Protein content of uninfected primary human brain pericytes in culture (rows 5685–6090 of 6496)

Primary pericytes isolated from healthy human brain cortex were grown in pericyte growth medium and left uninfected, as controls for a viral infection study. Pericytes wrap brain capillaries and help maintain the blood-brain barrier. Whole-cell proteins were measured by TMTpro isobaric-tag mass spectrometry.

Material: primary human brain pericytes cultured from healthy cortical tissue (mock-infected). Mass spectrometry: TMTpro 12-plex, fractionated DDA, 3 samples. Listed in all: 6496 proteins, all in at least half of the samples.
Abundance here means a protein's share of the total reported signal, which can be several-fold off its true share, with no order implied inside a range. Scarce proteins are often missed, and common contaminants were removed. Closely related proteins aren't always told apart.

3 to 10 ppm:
• A4GALT
• ABCB8
• ABCC8
• ADCY3
• ADCY5
• AFG2B
• AFTPH
• AGAP3
• AHDC1
• AKAP7
• AMOTL1
• ANGEL1
• ARHGEF11
• ARL15
• ASDURF
• ATG2A
• ATG2B
• BACH1
• BBS2
• BBS9
• BCL7B
• BIRC2
• BNC2
• BRD9
• CA4
• CARD6
• CASC3
• CBLB
• CC2D2B
• CCDC102A
• CCDC61
• CCNH
• CD40
• CDC37L1
• CDC42EP3
• CDCA8
• CDYL
• CENPE
• CEP112
• CEP350
• CEP43
• CGAS
• CHST12
• CHSY3
• CKM
• CLASRP
• CLK3
• CNTRL
• COL1A2
• COLGALT2
• COQ7
• CRLF3
• CRTC3
• CSPG4
• CYP2U1
• CYTH2
• DENND1A
• DGLUCY
• DHX8
• DNAJC30
• DNLZ
• DOCK6
• DOCK8
• DPP8
• DPY19L3
• DSN1
• DTNB
• EHD3
• EIF1AY
• ENTPD4
• ENTPD5
• ERCC6
• ERCC6L
• FAM185A
• FAM20C
• FAM234B
• FASTKD1
• FNTB
• GALNT4
• GAMT
• GDPD1
• GEMIN4
• GET4
• GLRX2
• GNA15
• GPR89B
• GRK2
• GSTM4
• H2BC1
• HDAC4
• HECTD3
• HIGD1A
• HLCS
• HOOK2
• HSP90AA5P
• IBTK
• ICAM2
• IFT22
• IGFBP6
• IKZF2
• IL4I1
• INPP4A
• INPP4B
• IQSEC2
• ISG20
• JADE2
• JOSD2
• KCTD9
• KIF21A
• KLHL42
• KNSTRN
• LIMK1
• LMTK2
• LOXL1
• LPIN2
• LRCH1
• LTBP1
• LZTS2
• MAF1
• MANBA
• MAP2K7
• MAST2
• MAST4
• MASTL
• MAU2
• MBD3
• MCC
• MED30
• MEIS2
• METTL15
• METTL9
• MIGA1
• MITD1
• MPDU1
• MRTFA
• MSANTD2
• MTCL2
• MTFP1
• MYH11
• NAAA
• NCAPH2
• NCOA2
• NEO1
• NFAT5
• NKAP
• NKIRAS2
• NR2F2
• OARD1
• OBSL1
• OMA1
• PACS2
• PAFAH2
• PARVB
• PCBP3
• PCDHGB5
• PDK1
• PDZD8
• PFKFB2
• PHF1
• PHF8
• PIBF1
• PINX1
• PKP1
• PLAT
• PLEKHA3
• PLXNB1
• PMS1
• PNPLA4
• POLD3
• POLR2D
• POLR2K
• POTEI
• PPP1R14B
• PPP1R37
• PPP3CC
• PRKAG2
• PRXL2C
• PTRH1
• RAD9A
• RALGAPA1
• RANBP10
• RAPGEF2
• RASA1
• RBMS3
• RBSN
• RCOR1
• RFX1
• RGS20
• RNF149
• RPS6KB2
• RPUSD2
• RPUSD3
• RSAD2
• RSPRY1
• RTP4
• RWDD2B
• RYR3
• SAA1
• SAMD8
• SAP30
• SBF2
• SCG2
• SDC2
• SELENOO
• SELENOT
• SENP3
• SEPTIN6
• SERGEF
• SERINC3
• SFXN5
• SH2B1
• SHROOM1
• SIRT5
• SKA1
• SLC1A1
• SLC25A36
• SLC35B3
• SLC38A2
• SLC38A9
• SLC5A6
• SMYD3
• SNAPIN
• SPC24
• SRPX2
• STAU2
• STEAP4
• STEEP1
• STK26
• STK32C
• SUDS3
• SUGCT
• SUPT7L
• SYNJ1
• SYS1
• TAF4
• TAF6L
• TANC2
• TARS3
• TFCP2
• TFPT
• THAP11
• THBS2
• TMEM135
• TMEM147
• TMEM177
• TMEM65
• TMPPE
• TNFAIP3
• TNFAIP6
• TNFRSF10B
• TONSL
• TOP3A
• TOP3B
• TP53I11
• TRAF3IP1
• TRAF6
• TRAPPC2B
• TRIM24
• TRIM59
• TSC22D2
• TSEN54
• TSPAN13
• TTC39B
• TULP3
• UBE2B
• UBL7
• UBR3
• UBTD2
• USP28
• USP36
• UST
• UTP14C
• VEZF1
• VMA22
• WDTC1
• XAF1
• YJU2
• ZC3H12C
• ZFP36L1
• ZKSCAN8
• ZMYM2
• ZMYM3
• ZNF185
• ZNF280C
• ZNF292
• ZNF512B
• ZNF668
• ZNF687

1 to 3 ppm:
• ACP3
• ACTC1
• ADAMTS1
• ADCY7
• ADSS1
• AFG1L
• AKAP10
• AKT3
• AP1S2
• ASB6
• ATG13
• ATP13A3
• BCAT1
• C6orf47
• CBFB
• CCDC144CP
• CCNL1
• CDK17
• CDK5RAP1
• CHPF
• CLCN6
• CLYBL
• CNNM3
• CNNM4
• COQ5
• COQ8A
• CTNNAL1
• CYP4F12
• DNAAF2
• DOCK4
• EBAG9
• EIF1
• ELL2
• FBXL18
• FBXL20
• FBXO2
• FOSL1
• FPGS
• GEMIN8
• GLT8D2
• GNB1L
• HAUS8
• HERC1
• IFT70A
• IL17RA
• INCENP
• JMY
• JUN
• KAT7
• KDM5A
• KMT2B
• L1CAM
• LIX1L
• LRCH4
• MEGF8
• METTL16
• MGA
• MTFMT
• MUL1
• MVB12A
• MYH7B
• MYO19
• NAB2
• NARF
• NCOA3
• NCOA6
• NDEL1
• NME6
• NOPCHAP1
• NPHP3
• NSL1
• NXT1
• OVCA2
• PABIR1
• PCDHGA11
• PCDHGB4
• PGAP6
• PKP4
• PLCD4
• PMM1
• PNMA1
• POMGNT1
• PRKAB1
• PYHIN1
• R3HCC1
• R3HDM1
• RFK
• RYBP
• SENP1
• SGPP1
• SH3D19
• SIMC1
• SLC25A32
• SLC30A6
• SLC9A6
• SLU7
• SMARCAL1
• SMTN
• SNIP1
• SNX14
• SPTLC3
• STAT5A
• TAF12
• TAF1L
• TRAF1
• TRIT1
• TSPYL2
• VAMP2
• VPS37B
• WBP4
• WDFY3
• XYLB
• YIPF6
• ZBTB38
• ZDHHC17
• ZNF567
• ZNF609
• ZZEF1